SEPTIN7 Septin, Sus scrofa

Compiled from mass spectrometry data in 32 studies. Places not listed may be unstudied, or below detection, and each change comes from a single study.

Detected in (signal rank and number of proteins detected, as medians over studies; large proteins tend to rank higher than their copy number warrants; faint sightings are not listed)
caudate nucleus	no. 120 of 5100 (1 study)
cerebral cortex	no. 130 of 4600 (1 study)
lung	no. 240 of 4600 (1 study)
endometrium	no. 270 of 5100 (1 study)
artery	no. 190 of 2100 (1 study)
IPEC-J2 cells	no. 200 of 2000 (1 study)
lung lower lobe	no. 260 of 3200 (1 study)
pancreatic ductal organoids	no. 440 of 8300 (1 study)
airway leukocytes	no. 240 of 2400 (1 study)
lung upper lobe	no. 270 of 2900 (1 study)
IPEC-J2 cells (Sus scrofa with Salmonella enterica)	no. 260 of 2100 (1 study)
lung	no. 400 of 4200 (2 studies, 270 to 530)
small intestine submucosa	no. 230 of 1300 (1 study)
proximal colon	no. 640 of 3500 (1 study)
jejunum (Sus scrofa domesticus with Porcine epidemic diarrhea virus)	no. 390 of 1300 (1 study)
sperm	no. 450 of 1700 (1 study)
jejunum	no. 420 of 1300 (1 study)
anterior pituitary cells	no. 940 of 6400 (1 study)
liver	no. 730 of 3700 (2 studies, 680 to 790)
duodenum	no. 740 of 3500 (1 study)
pancreas	no. 1000 of 6500 (2 studies, 550 to 1500)
breast	no. 620 of 2200 (1 study)
sperm	no. 540 of 1500 (2 studies, 520 to 550)
distal colon	no. 790 of 3200 (1 study)
vocal fold	no. 560 of 1600 (1 study)
glomerulus	no. 520 of 1400 (1 study)
kidney	no. 820 of 3300 (1 study)
ileum	no. 860 of 3300 (1 study)
heart	no. 750 of 2400 (1 study)
stomach fundus	no. 790 of 2400 (1 study)
longissimus dorsi muscle	no. 1200 of 5100 (1 study)
skeletal muscle	no. 950 of 3000 (1 study)
jejunum	no. 1000 of 3500 (1 study)
heart left ventricle	no. 900 of 2400 (2 studies, 730 to 1100)
granulosa cells	no. 1300 of 3100 (1 study)
stomach pylorus	no. 1200 of 3000 (1 study)
cecum	no. 1300 of 3500 (1 study)

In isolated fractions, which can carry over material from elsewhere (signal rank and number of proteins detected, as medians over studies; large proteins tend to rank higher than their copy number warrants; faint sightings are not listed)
small intestine, decellularized extracellular matrix	no. 68 of 730 (1 study)
stomach, decellularized extracellular matrix	no. 76 of 660 (1 study)
artery, decellularized extracellular matrix	no. 260 of 2400 (1 study)
small intestine, extracellular matrix	no. 160 of 700 (1 study)
heart, extracellular matrix	no. 160 of 530 (1 study)
gastric parietal cells, tubulovesicles	no. 700 of 2400 (1 study)

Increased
360 days vs 60 days of age, in backfat of Ningxiang barrow pigs: 1.4× (n=3)
Duchenne muscular dystrophy model (DMD exon 52 deletion) vs wild type, in skeletal muscle (tibialis cranialis) of 3.5-month-old pigs: 1.5× (n=3)

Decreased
6 months vs 0 months old, small-body Lijiang pigs, in longissimus dorsi muscle of small-body Lijiang pigs: 1.6× (n=3)